## mdh (Malate dehydrogenase) in Proteus mirabilis

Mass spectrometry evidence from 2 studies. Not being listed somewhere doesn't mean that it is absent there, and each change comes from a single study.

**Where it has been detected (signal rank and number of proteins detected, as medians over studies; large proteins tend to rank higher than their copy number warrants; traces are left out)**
- biofilm (Proteus mirabilis with Escherichia coli)	#76 of 5300 (1 study)
- biofilm (Proteus mirabilis with Escherichia coli with Enterococcus faecalis)	#110 of 5700 (1 study)
- biofilm (Proteus mirabilis with Enterococcus faecalis)	#120 of 5000 (1 study)
- cultured cells	#200 of 1700 (1 study)